Ovis aries JEQ12_002506 (Galectin-3-binding protein)

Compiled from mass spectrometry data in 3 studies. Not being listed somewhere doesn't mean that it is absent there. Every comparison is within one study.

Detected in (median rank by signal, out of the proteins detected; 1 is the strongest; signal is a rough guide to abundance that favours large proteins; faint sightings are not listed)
sperm	rank 260 of 580 (1 study)
liver	rank 1200 of 4800 (1 study)

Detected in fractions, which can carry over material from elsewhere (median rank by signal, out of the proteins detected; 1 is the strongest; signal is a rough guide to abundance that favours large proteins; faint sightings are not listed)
amniotic epithelial cells, microvesicle-depleted culture medium	rank 230 of 2100 (1 study)
amniotic epithelial cells, culture medium	rank 520 of 2400 (1 study)